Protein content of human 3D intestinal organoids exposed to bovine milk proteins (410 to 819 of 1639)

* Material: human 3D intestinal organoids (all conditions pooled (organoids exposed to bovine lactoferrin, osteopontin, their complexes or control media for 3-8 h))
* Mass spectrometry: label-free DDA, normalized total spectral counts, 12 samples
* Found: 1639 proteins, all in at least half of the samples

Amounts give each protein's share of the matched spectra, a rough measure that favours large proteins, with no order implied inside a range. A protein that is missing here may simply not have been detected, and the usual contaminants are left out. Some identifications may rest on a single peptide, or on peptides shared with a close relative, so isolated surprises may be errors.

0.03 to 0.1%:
* 3-ketoacyl-CoA thiolase, peroxisomal (ACAA1) [P09110]
* Complex I assembly factor ACAD9, mitochondrial (ACAD9) [Q9H845]
* Short/branched chain specific acyl-CoA dehydrogenase, mitochondrial (ACADSB) [P45954]
* Acetyl-CoA acetyltransferase, mitochondrial (ACAT1) [P24752]
* Acetyl-CoA acetyltransferase, cytosolic (ACAT2) [Q9BWD1]
* Apoptotic chromatin condensation inducer in the nucleus (ACIN1) [Q9UKV3]
* Cytoplasmic aconitate hydratase (ACO1) [P21399]
* Peroxisomal acyl-coenzyme A oxidase 1 (ACOX1) [Q15067]
* Fatty acid CoA ligase Acsl3 (ACSL3) [O95573]
* Actin-related protein 2 (ACTR2) [P61160]
* N-acyl-aromatic-L-amino acid amidohydrolase (carboxylate-forming) (ACY3) [Q96HD9]
* Alpha-adducin (ADD1) [P35611]
* Gamma-adducin (ADD3) [Q9UEY8]
* Afadin (AFDN) [P55196]
* Mitochondrial inner membrane m-AAA protease component AFG3L2 (AFG3L2) [Q9Y4W6]
* Alkyldihydroxyacetonephosphate synthase, peroxisomal (AGPS) [O00116]
* S-adenosylhomocysteine hydrolase-like protein 1 (AHCYL1) [O43865]
* Adenosylhomocysteinase 3 (AHCYL2) [Q96HN2]
* Apoptosis-inducing factor 1, mitochondrial (AIFM1) [O95831]
* Adenylate kinase isoenzyme 1 (AK1) [P00568]
* Adenylate kinase 4, mitochondrial (AK4) [P27144]
* Aflatoxin B1 aldehyde reductase member 2 (AKR7A2) [O43488]
* Aldo-keto reductase family 7 member A3 (AKR7A3) [O95154]
* Aldehyde dehydrogenase X, mitochondrial (ALDH1B1) [P30837]
* Aldehyde dehydrogenase, dimeric NADP-preferring (ALDH3A1) [P30838]
* Aldehyde dehydrogenase family 3 member A2 (ALDH3A2) [P51648]
* Alpha-aminoadipic semialdehyde dehydrogenase (ALDH7A1) [P49419]
* 4-trimethylaminobutyraldehyde dehydrogenase (ALDH9A1) [P49189]
* Acidic leucine-rich nuclear phosphoprotein 32 family member A (ANP32A) [P39687]
* AP-2 complex subunit alpha-1 (AP2A1) [O95782]
* AP-2 complex subunit beta (AP2B1) [P63010]
* Acylamino-acid-releasing enzyme (APEH) [P13798]
* Adipocyte plasma membrane-associated protein (APMAP) [Q9HDC9]
* ADP-ribosylation factor 3 (ARF3) [P61204]
* ADP-ribosylation factor 4 (ARF4) [P18085]
* ADP-ribosylation factor 5 (ARF5) [P84085]
* Rho GDP-dissociation inhibitor 1 (ARHGDIA) [P52565]
* Actin-related protein 2/3 complex subunit 1B (ARPC1B) [O15143]
* Actin-related protein 2/3 complex subunit 2 (ARPC2) [O15144]
* Actin-related protein 2/3 complex subunit 5 (ARPC5) [O15511]
* Beta-arrestin-1 (ARRB1) [P49407]
* Aspartyl/asparaginyl beta-hydroxylase (ASPH) [Q12797]
* ATPase family AAA domain-containing protein 3A (ATAD3A) [Q9NVI7]
* Sodium/potassium-transporting ATPase subunit beta-1 (ATP1B1) [P05026]
* ATP synthase F(1) complex subunit gamma, mitochondrial (ATP5F1C) [P36542]
* ATP synthase peripheral stalk subunit b, mitochondrial (ATP5PB) [P24539]
* ATP synthase peripheral stalk subunit d, mitochondrial (ATP5PD) [O75947]
* ATP synthase peripheral stalk subunit F6, mitochondrial (ATP5PF) [P18859]
* ATP synthase peripheral stalk subunit OSCP, mitochondrial (ATP5PO) [P48047]
* V-type proton ATPase subunit B, brain isoform (ATP6V1B2) [P21281]
* Breast carcinoma-amplified sequence 1 (BCAS1) [O75363]
* 3'(2'),5'-bisphosphate nucleotidase 1 (BPNT1) [O95861]
* Basigin (BSG) [P35613]
* Calcyclin-binding protein (CACYBP) [Q9HB71]
* Multifunctional protein CAD (CAD) [P27708]
* Calcium/calmodulin-dependent protein kinase type II subunit delta (CAMK2D) [Q13557]
* Macrophage-capping protein (CAPG) [P40121]
* Calpain small subunit 1 (CAPNS1) [P04632]
* Caprin-1 (CAPRIN1) [Q14444]
* F-actin-capping protein subunit alpha-2 (CAPZA2) [P47755]
* Peripheral plasma membrane protein CASK (CASK) [O14936]
* Calpastatin (CAST) [P20810]
* PAT complex subunit CCDC47 (CCDC47) [Q96A33]
* Cadherin-related family member 2 (CDHR2) [Q9BYE9]
* CDKN2A-interacting protein (CDKN2AIP) [Q9NXV6]
* Charged multivesicular body protein 4b (CHMP4B) [Q9H444]
* Creatine kinase U-type, mitochondrial (CKMT1A) [P12532]
* Clathrin interactor 1 (CLINT1) [Q14677]
* Clathrin light chain B (CLTB) [P09497]
* Carboxymethylenebutenolidase homolog (CMBL) [Q96DG6]
* UMP-CMP kinase (CMPK1) [P30085]
* Calponin-2 (CNN2) [Q99439]
* Calponin-3 (CNN3) [Q15417]
* Protein canopy homolog 2 (CNPY2) [Q9Y2B0]
* Catechol O-methyltransferase (COMT) [P21964]
* Ubiquinone biosynthesis protein COQ9, mitochondrial (COQ9) [O75208]
* Coronin-1C (CORO1C) [Q9ULV4]
* Coactosin-like protein (COTL1) [Q14019]
* Cytochrome c oxidase subunit 4 isoform 1, mitochondrial (COX4I1) [P13073]
* Cytochrome c oxidase subunit 5B, mitochondrial (COX5B) [P10606]
* Copine-3 (CPNE3) [O75131]
* Carnitine O-palmitoyltransferase 2, mitochondrial (CPT2) [P23786]
* Lambda-crystallin homolog (CRYL1) [Q9Y2S2]
* Quinone oxidoreductase (CRYZ) [Q08257]
* Citrate synthase, mitochondrial (CS) [O75390]
* Cold shock domain-containing protein E1 (CSDE1) [O75534]
* Cathepsin B (CTSB) [P07858]
* Cathepsin E (CTSE) [P14091]
* Cytochrome b5 (CYB5A) [P00167]
* NADH-cytochrome b5 reductase 3 (CYB5R3) [P00387]
* Plasma membrane ascorbate-dependent reductase CYBRD1 (CYBRD1) [Q53TN4]
* Cytochrome c (CYCS) [P99999]
* Cytochrome P450 2S1 (CYP2S1) [Q96SQ9]
* Lanosterol 14-alpha demethylase (CYP51A1) [Q16850]
* Acyl-CoA-binding protein (DBI) [P07108]
* Dynactin subunit 1 (DCTN1) [Q14203]
* Dynactin subunit 2 (DCTN2) [Q13561]
* N(G),N(G)-dimethylarginine dimethylaminohydrolase 1 (DDAH1) [O94760]
* DNA damage-binding protein 1 (DDB1) [Q16531]
* 2,4-dienoyl-CoA reductase [(3E)-enoyl-CoA-producing], mitochondrial (DECR1) [Q16698]
* Scavenger receptor cysteine-rich domain-containing protein DMBT1 (DMBT1) [Q9UGM3]
* DnaJ homolog subfamily A member 2 (DNAJA2) [O60884]
* DnaJ homolog subfamily B member 1 (DNAJB1) [P25685]
* DnaJ homolog subfamily C member 3 (DNAJC3) [Q13217]
* Dipeptidyl peptidase 4 (DPP4) [P27487]
* Desmoglein-2 (DSG2) [Q14126]
* Destrin (DSTN) [P60981]
* Cytoplasmic dynein 1 intermediate chain 2 (DYNC1I2) [Q13409]
* Early endosome antigen 1 (EEA1) [Q15075]
* EF-hand domain-containing protein D2 (EFHD2) [Q96C19]
* 116 kDa U5 small nuclear ribonucleoprotein component (EFTUD2) [Q15029]
* EH domain-containing protein 1 (EHD1) [Q9H4M9]
* Peroxisomal bifunctional enzyme (EHHADH) [Q08426]
* Eukaryotic translation initiation factor 2 subunit 1 (EIF2S1) [P05198]
* Eukaryotic translation initiation factor 2 subunit 2 (EIF2S2) [P20042]
* Eukaryotic translation initiation factor 2 subunit 3 (EIF2S3) [P41091]
* Eukaryotic translation initiation factor 3 subunit C-like protein (EIF3CL) [B5ME19]
* Eukaryotic translation initiation factor 3 subunit E (EIF3E) [P60228]
* Eukaryotic translation initiation factor 3 subunit L (EIF3L) [Q9Y262]
* Eukaryotic translation initiation factor 4 gamma 2 (EIF4G2) [P78344]
* ELAV-like protein 1 (ELAVL1) [Q15717]
* Epidermal growth factor receptor kinase substrate 8-like protein 2 (EPS8L2) [Q9H6S3]
* Epidermal growth factor receptor kinase substrate 8-like protein 3 (EPS8L3) [Q8TE67]
* Endoplasmic reticulum aminopeptidase 1 (ERAP1) [Q9NZ08]
* Erlin-2 (ERLIN2) [O94905]
* Endoplasmic reticulum resident protein 29 (ERP29) [P30040]
* Endoplasmic reticulum resident protein 44 (ERP44) [Q9BS26]
* Electron transfer flavoprotein subunit alpha, mitochondrial (ETFA) [P13804]
* RNA-binding protein EWS (EWSR1) [Q01844]
* Junctional adhesion molecule A (F11R) [Q9Y624]
* Fatty acid-binding protein, intestinal (FABP2) [P12104]
* Fatty acid-binding protein 5 (FABP5) [Q01469]
* Constitutive coactivator of PPAR-gamma-like protein 1 (FAM120A) [Q9NZB2]
* Phenylalanine--tRNA ligase alpha subunit (FARSA) [Q9Y285]
* Phenylalanine--tRNA ligase beta subunit (FARSB) [Q9NSD9]
* rRNA 2'-O-methyltransferase fibrillarin (FBL) [P22087]
* Squalene synthase (FDFT1) [P37268]
* Farnesyl pyrophosphate synthase (FDPS) [P14324]
* NADPH:adrenodoxin oxidoreductase, mitochondrial (FDXR) [P22570]
* Fumarate hydratase, mitochondrial (FH) [P07954]
* Four and a half LIM domains protein 2 (FHL2) [Q14192]
* Peptidyl-prolyl cis-trans isomerase FKBP4 (FKBP4) [Q02790]
* Protein flightless-1 homolog (FLII) [Q13045]
* Far upstream element-binding protein 1 (FUBP1) [Q96AE4]
* Ras GTPase-activating protein-binding protein 1 (G3BP1) [Q13283]
* Glucose-6-phosphate 1-dehydrogenase (G6PD) [P11413]
* UDP-glucose 4-epimerase (GALE) [Q14376]
* Glycine--tRNA ligase (GARS1) [P41250]
* Glycine amidinotransferase, mitochondrial (GATM) [P50440]
* 1,4-alpha-glucan-branching enzyme (GBE1) [Q04446]
* Guanine deaminase (GDA) [Q9Y2T3]
* Beta-galactosidase (GLB1) [P16278]
* Lactoylglutathione lyase (GLO1) [Q04760]
* Glyoxalase domain-containing protein 4 (GLOD4) [Q9HC38]
* Mannose-1-phosphate guanylyltransferase catalytic subunit beta (GMPPB) [Q9Y5P6]
* Guanine nucleotide-binding protein G(i) subunit alpha-3 (GNAI3) [P08754]
* Golgi membrane protein 1 (GOLM1) [Q8NBJ4]
* Cell surface A33 antigen (GPA33) [Q99795]
* Glycerol-3-phosphate dehydrogenase, mitochondrial (GPD2) [P43304]
* Glutathione reductase, mitochondrial (GSR) [P00390]
* Glutathione S-transferase A1 (GSTA1) [P08263]
* Glutathione S-transferase Mu 3 (GSTM3) [P21266]
* Glutathione S-transferase omega-1 (GSTO1) [P78417]
* General transcription factor II-I (GTF2I) [P78347]
* Histone H3.1 (H3C1) [P68431]
* Histidine--tRNA ligase, cytoplasmic (HARS1) [P12081]
* Beta-hexosaminidase subunit alpha (HEXA) [P06865]
* HLA class I histocompatibility antigen, A alpha chain (HLA-A) [P04439]
* HLA class I histocompatibility antigen, C alpha chain (HLA-C) [P10321]
* High mobility group protein B1 (HMGB1) [P09429]
* Heme oxygenase 1 (HMOX1) [P09601]
* Heterogeneous nuclear ribonucleoprotein H (HNRNPH1) [P31943]
* Heterogeneous nuclear ribonucleoprotein H3 (HNRNPH3) [P31942]
* Heterogeneous nuclear ribonucleoprotein U-like protein 1 (HNRNPUL1) [Q9BUJ2]
* Heterochromatin protein 1-binding protein 3 (HP1BP3) [Q5SSJ5]
* 3-hydroxyacyl-CoA dehydrogenase type-2 (HSD17B10) [Q99714]
* Very-long-chain 3-oxoacyl-CoA reductase (HSD17B12) [Q53GQ0]
* Hydroxysteroid dehydrogenase-like protein 2 (HSDL2) [Q6YN16]
* Heat shock protein 105 kDa (HSPH1) [Q92598]
* E3 ubiquitin-protein ligase HUWE1 (HUWE1) [Q7Z6Z7]
* Isoleucine--tRNA ligase, cytoplasmic (IARS1) [P41252]
* Isoleucine--tRNA ligase, mitochondrial (IARS2) [Q9NSE4]
* Isocitrate dehydrogenase [NAD] subunit alpha, mitochondrial (IDH3A) [P50213]
* Isocitrate dehydrogenase [NAD] subunit beta, mitochondrial (IDH3B) [O43837]
* Insulin-like growth factor 2 mRNA-binding protein 2 (IGF2BP2) [Q9Y6M1]
* Insulin-like growth factor-binding protein 2 (IGFBP2) [P18065]
* Interleukin enhancer-binding factor 2 (ILF2) [Q12905]
* Inosine-5'-monophosphate dehydrogenase 2 (IMPDH2) [P12268]
* Intelectin-1 (ITLN1) [Q8WWA0]
* Inositol 1,4,5-trisphosphate-gated calcium channel ITPR3 (ITPR3) [Q14573]
* Isovaleryl-CoA dehydrogenase, mitochondrial (IVD) [P26440]
* Lysine--tRNA ligase (KARS1) [Q15046]
* Kinesin light chain 4 (KLC4) [Q9NSK0]
* Leucine--tRNA ligase, cytoplasmic (LARS1) [Q9P2J5]
* Mitochondrial proton/calcium exchanger protein (LETM1) [O95202]
* Galectin-3-binding protein (LGALS3BP) [Q08380]
* Protein lin-7 homolog C (LIN7C) [Q9NUP9]
* LLGL scribble cell polarity complex component 2 (LLGL2) [Q6P1M3]
* Lon protease homolog, mitochondrial (LONP1) [P36776]
* Leucine-rich repeat-containing protein 47 (LRRC47) [Q8N1G4]
* Leucine-rich repeat-containing protein 59 (LRRC59) [Q96AG4]
* Putative RNA-binding protein Luc7-like 2 (LUC7L2) [Q9Y383]
* Dual specificity mitogen-activated protein kinase kinase 1 (MAP2K1) [Q02750]
* Dual specificity mitogen-activated protein kinase kinase 2 (MAP2K2) [P36507]
* Microtubule-associated protein 4 (MAP4) [P27816]
* Mitogen-activated protein kinase 3 (MAPK3) [P27361]
* Serine/threonine-protein kinase MARK2 (MARK2) [Q7KZI7]
* Methionine--tRNA ligase, cytoplasmic (MARS1) [P56192]
* S-adenosylmethionine synthase isoform type-2 (MAT2A) [P31153]
* Calcium uniporter protein, mitochondrial (MCU) [Q8NE86]
* Malate dehydrogenase, cytoplasmic (MDH1) [P40925]
* Neprilysin (MME) [P08473]
* 3-mercaptopyruvate sulfurtransferase (MPST) [P25325]
* Protein LYRIC (MTDH) [Q86UE4]
* Myosin light chain 1/3, skeletal muscle isoform (MYL1) [P05976]
* Myosin regulatory light chain 12B (MYL12B) [O14950]
* Unconventional myosin-XVB (MYO15B) [Q96JP2]
* Unconventional myosin-Ia (MYO1A) [Q9UBC5]
* Unconventional myosin-Ic (MYO1C) [O00159]
* Unconventional myosin-Id (MYO1D) [O94832]
* Nicotinamide phosphoribosyltransferase (NAMPT) [P43490]
* Nucleosome assembly protein 1-like 4 (NAP1L4) [Q99733]
* Nicotinate phosphoribosyltransferase (NAPRT) [Q6XQN6]
* Asparagine--tRNA ligase, cytoplasmic (NARS1) [O43776]
* Nuclear autoantigenic sperm protein (NASP) [P49321]
* Nck-associated protein 1 (NCKAP1) [Q9Y2A7]
* Protein Niban 2 (NIBAN2) [Q96TA1]
* NAD(P)H dehydrogenase [quinone] 1 (NQO1) [P15559]
* NSFL1 cofactor p47 (NSFL1C) [Q9UNZ2]
* Nucleobindin-1 (NUCB1) [Q02818]
* Nuclear migration protein nudC (NUDC) [Q9Y266]
* Ornithine aminotransferase, mitochondrial (OAT) [P04181]
* Olfactomedin-4 (OLFM4) [Q6UX06]
* Oxysterol-binding protein 1 (OSBP) [P22059]
* Ornithine transcarbamylase, mitochondrial (OTC) [P00480]
* Prolyl 4-hydroxylase subunit alpha-2 (P4HA2) [O15460]
* Platelet-activating factor acetylhydrolase IB subunit beta (PAFAH1B1) [P43034]
* Bifunctional phosphoribosylaminoimidazole carboxylase/phosphoribosylaminoimidazole succinocarboxamide synthetase (PAICS) [P22234]
* Parkinson disease protein 7 (PARK7) [Q99497]
* Poly [ADP-ribose] polymerase 1 (PARP1) [P09874]
* Protein mono-ADP-ribosyltransferase PARP4 (PARP4) [Q9UKK3]
* Phosphoenolpyruvate carboxykinase, cytosolic [GTP] (PCK1) [P35558]
* Proliferating cell nuclear antigen (PCNA) [P12004]
* Programmed cell death protein 4 (PDCD4) [Q53EL6]
* Protein disulfide-isomerase A6 (PDIA6) [Q15084]
* PDZ and LIM domain protein 1 (PDLIM1) [O00151]
* Pyridoxal-dependent decarboxylase domain-containing protein 1 (PDXDC1) [Q6P996]
* Peroxisomal membrane protein 11B (PEX11B) [O96011]
* Phosphoacetylglucosamine mutase (PGM3) [O95394]
* Membrane-associated progesterone receptor component 2 (PGRMC2) [O15173]
* Prohibitin 1 (PHB1) [P35232]
* Procollagen-lysine,2-oxoglutarate 5-dioxygenase 2 (PLOD2) [O00469]
* Plastin-3 (PLS3) [P13797]
* Plexin-B2 (PLXNB2) [O15031]
* Protein PML (PML) [P29590]
* Purine nucleoside phosphorylase (PNP) [P00491]
* NADPH--cytochrome P450 reductase (POR) [P16435]
* Inorganic pyrophosphatase 2, mitochondrial (PPA2) [Q9H2U2]
* Protein phosphatase 1 regulatory subunit 7 (PPP1R7) [Q15435]
* Peroxiredoxin-5, mitochondrial (PRDX5) [P30044]
* Prolyl endopeptidase (PREP) [P48147]
* cAMP-dependent protein kinase type II-alpha regulatory subunit (PRKAR2A) [P13861]
* Pre-mRNA-processing factor 19 (PRPF19) [Q9UMS4]
* Pre-mRNA-processing-splicing factor 8 (PRPF8) [Q6P2Q9]
* Protein PRRC2C (PRRC2C) [Q9Y520]
* Prosaposin (PSAP) [P07602]
* Phosphoserine aminotransferase (PSAT1) [Q9Y617]
* Proteasome subunit alpha type-1 (PSMA1) [P25786]
* Proteasome subunit alpha type-5 (PSMA5) [P28066]
* Proteasome subunit alpha type-7 (PSMA7) [O14818]
* 26S proteasome regulatory subunit 4 (PSMC1) [P62191]
* 26S proteasome regulatory subunit 7 (PSMC2) [P35998]
* 26S proteasome regulatory subunit 6A (PSMC3) [P17980]
* 26S proteasome regulatory subunit 6B (PSMC4) [P43686]
* 26S proteasome regulatory subunit 8 (PSMC5) [P62195]
* 26S proteasome regulatory subunit 10B (PSMC6) [P62333]
* 26S proteasome non-ATPase regulatory subunit 4 (PSMD4) [P55036]
* 26S proteasome non-ATPase regulatory subunit 6 (PSMD6) [Q15008]
* Proteasome activator complex subunit 2 (PSME2) [Q9UL46]
* Polypyrimidine tract-binding protein 1 (PTBP1) [P26599]
* Prostaglandin reductase 1 (PTGR1) [Q14914]
* Glutamine--tRNA ligase (QARS1) [P47897]
* Ras-related protein Rab-10 (RAB10) [P61026]
* Ras-related protein Rab-11B (RAB11B) [Q15907]
* Ras-related protein Rab-1B (RAB1B) [Q9H0U4]
* Ras-related protein Rab-7a (RAB7A) [P51149]
* Ras-related C3 botulinum toxin substrate 1 (RAC1) [P63000]
* RNA-binding protein Raly (RALY) [Q9UKM9]
* GTP-binding nuclear protein Ran (RAN) [P62826]
* Histone-binding protein RBBP7 (RBBP7) [Q16576]
* RNA-binding protein 14 (RBM14) [Q96PK6]
* RNA-binding protein 8A (RBM8A) [Q9Y5S9]
* RNA-binding motif protein, X chromosome (RBMX) [P38159]
* Protein RCC2 (RCC2) [Q9P258]
* All-trans-retinol 13,14-reductase (RETSAT) [Q6NUM9]
* Ribonuclease pancreatic (RNASE1) [P07998]
* Ribonuclease inhibitor (RNH1) [P13489]
* Large ribosomal subunit protein uL1 (RPL10A) [P62906]
* Large ribosomal subunit protein uL11 (RPL12) [P30050]
* Large ribosomal subunit protein eL13 (RPL13) [P26373]
* Large ribosomal subunit protein uL13 (RPL13A) [P40429]
* Large ribosomal subunit protein uL22 (RPL17) [P18621]
* Large ribosomal subunit protein eL18 (RPL18) [Q07020]
* Large ribosomal subunit protein eL20 (RPL18A) [Q02543]
* Large ribosomal subunit protein eL19 (RPL19) [P84098]
* Large ribosomal subunit protein uL23 (RPL23A) [P62750]
* Large ribosomal subunit protein eL24 (RPL24) [P83731]
* Large ribosomal subunit protein uL24 (RPL26) [P61254]
* Large ribosomal subunit protein eL28 (RPL28) [P46779]
* Large ribosomal subunit protein eL38 (RPL38) [P63173]
* Large ribosomal subunit protein uL2 (RPL8) [P62917]
* Dolichyl-diphosphooligosaccharide--protein glycosyltransferase subunit 2 (RPN2) [P04844]
* Small ribosomal subunit protein eS10 (RPS10) [P46783]
* Small ribosomal subunit protein uS17 (RPS11) [P62280]
* Small ribosomal subunit protein eS12 (RPS12) [P25398]
* Small ribosomal subunit protein uS15 (RPS13) [P62277]
* Small ribosomal subunit protein uS11 (RPS14) [P62263]
* Small ribosomal subunit protein eS17 (RPS17) [P08708]
* Small ribosomal subunit protein eS19 (RPS19) [P39019]
* Small ribosomal subunit protein uS10 (RPS20) [P60866]
* Small ribosomal subunit protein eS21 (RPS21) [P63220]
* Small ribosomal subunit protein eS25 (RPS25) [P62851]
* Ubiquitin-ribosomal protein eS31 fusion protein (RPS27A) [P62979]
* Small ribosomal subunit protein uS7 (RPS5) [P46782]
* RNA transcription, translation and transport factor protein (RTRAF) [Q9Y224]
* RuvB-like 1 (RUVBL1) [Q9Y265]
* RuvB-like 2 (RUVBL2) [Q9Y230]
* Protein S100-A10 (S100A10) [P60903]
* Protein S100-A11 (S100A11) [P31949]
* Protein S100-A14 (S100A14) [Q9HCY8]
* Protein S100-A4 (S100A4) [P26447]
* Serine--tRNA ligase, cytoplasmic (SARS1) [P49591]
* Lysosome membrane protein 2 (SCARB2) [Q14108]
* Secernin-1 (SCRN1) [Q12765]
* Succinate dehydrogenase [ubiquinone] iron-sulfur subunit, mitochondrial (SDHB) [P21912]
* Vesicle-trafficking protein SEC22b (SEC22B) [O75396]
* Protein transport protein Sec23A (SEC23A) [Q15436]
* Methanethiol oxidase (SELENBP1) [Q13228]
* Septin-11 (SEPTIN11) [Q9NVA2]
* Septin-2 (SEPTIN2) [Q15019]
* Septin-7 (SEPTIN7) [Q16181]
* SERPINE1 mRNA-binding protein 1 (SERBP1) [Q8NC51]
* Splicing factor 3A subunit 1 (SF3A1) [Q15459]
* Splicing factor 3A subunit 3 (SF3A3) [Q12874]
* Splicing factor 3B subunit 2 (SF3B2) [Q13435]
* Splicing factor 3B subunit 3 (SF3B3) [Q15393]
* Serine hydroxymethyltransferase, cytosolic (SHMT1) [P34896]
* S-phase kinase-associated protein 1 (SKP1) [P63208]
* Solute carrier family 12 member 2 (SLC12A2) [P55011]
* Electrogenic aspartate/glutamate antiporter SLC25A13, mitochondrial (SLC25A13) [Q9UJS0]
* Mitochondrial adenyl nucleotide antiporter SLC25A24 (SLC25A24) [Q6NUK1]
* Solute carrier family 25 member 3 (SLC25A3) [Q00325]
* Solute carrier family 2, facilitated glucose transporter member 1 (SLC2A1) [P11166]
* STE20-like serine/threonine-protein kinase (SLK) [Q9H2G2]
* U1 small nuclear ribonucleoprotein 70 kDa (SNRNP70) [P08621]
* Small nuclear ribonucleoprotein Sm D2 (SNRPD2) [P62316]
* Sorting nexin-1 (SNX1) [Q13596]
* Sorbitol dehydrogenase (SORD) [Q00796]
* C-Jun-amino-terminal kinase-interacting protein 4 (SPAG9) [O60271]
* Sulfide:quinone oxidoreductase, mitochondrial (SQOR) [Q9Y6N5]
* Signal recognition particle subunit SRP68 (SRP68) [Q9UHB9]
* Signal recognition particle subunit SRP72 (SRP72) [O76094]
* Serrate RNA effector molecule homolog (SRRT) [Q9BXP5]
* Serine/arginine-rich splicing factor 3 (SRSF3) [P84103]
* Lupus La protein (SSB) [P05455]
* Stomatin-like protein 2, mitochondrial (STOML2) [Q9UJZ1]
* Succinate--CoA ligase [ADP-forming] subunit beta, mitochondrial (SUCLA2) [Q9P2R7]
* Sulfotransferase 1A3 (SULT1A3) [P0DMM9]
* Surfeit locus protein 4 (SURF4) [O15260]
* Threonine--tRNA ligase 1, cytoplasmic (TARS1) [P26639]
* Tubulin-specific chaperone A (TBCA) [O75347]
* Very-long-chain enoyl-CoA reductase (TECR) [Q9NZ01]
* Transferrin receptor protein 1 (TFRC) [P02786]
* Thyroid hormone receptor-associated protein 3 (THRAP3) [Q9Y2W1]
* Mitochondrial import inner membrane translocase subunit TIM44 (TIMM44) [O43615]
* Tight junction protein 1 (TJP1) [Q07157]
* Transmembrane emp24 domain-containing protein 10 (TMED10) [P49755]
* Tropomodulin-3 (TMOD3) [Q9NYL9]
* DNA topoisomerase 1 (TOP1) [P11387]
* Tumor protein D52 (TPD52) [P55327]
* Tumor protein D54 (TPD52L2) [O43399]
* Tripeptidyl-peptidase 2 (TPP2) [P29144]
* Nucleoprotein TPR (TPR) [P12270]
* Heat shock protein 75 kDa, mitochondrial (TRAP1) [Q12931]
* Thiosulfate sulfurtransferase (TST) [Q16762]
* Tubulin--tyrosine ligase-like protein 12 (TTLL12) [Q14166]
* Twinfilin-1 (TWF1) [Q12792]
* Twinfilin-2 (TWF2) [Q6IBS0]
* Thioredoxin (TXN) [P10599]
* Thioredoxin-like protein 1 (TXNL1) [O43396]
* Ubiquitin-conjugating enzyme E2 K (UBE2K) [P61086]
* E3 ubiquitin-protein ligase UBR4 (UBR4) [Q5T4S7]
* UDP-glucose:glycoprotein glucosyltransferase 1 (UGGT1) [Q9NYU2]
* UDP-glucuronosyltransferase 2B17 (UGT2B17) [O75795]
* Cytochrome b-c1 complex subunit 2, mitochondrial (UQCRC2) [P22695]
* Cytochrome b-c1 complex subunit Rieske, mitochondrial (UQCRFS1) [P47985]
* Ubiquitin carboxyl-terminal hydrolase 14 (USP14) [P54578]
* Ubiquitin carboxyl-terminal hydrolase 5 (USP5) [P45974]
* Vesicle-associated membrane protein-associated protein B/C (VAPB) [O95292]
* Vasodilator-stimulated phosphoprotein (VASP) [P50552]
* Synaptic vesicle membrane protein VAT-1 homolog (VAT1) [Q99536]
* Pantetheinase (VNN1) [O95497]
* Vacuolar protein sorting-associated protein 4B (VPS4B) [O75351]
* Visinin-like protein 1 (VSNL1) [P62760]
* von Willebrand factor A domain-containing protein 5A (VWA5A) [O00534]
* Xaa-Pro aminopeptidase 1 (XPNPEP1) [Q9NQW7]
* Exportin-1 (XPO1) [O14980]
* Y-box-binding protein 1 (YBX1) [P67809]
* 14-3-3 protein gamma (YWHAG) [P61981]
* Zyxin (ZYX) [Q15942]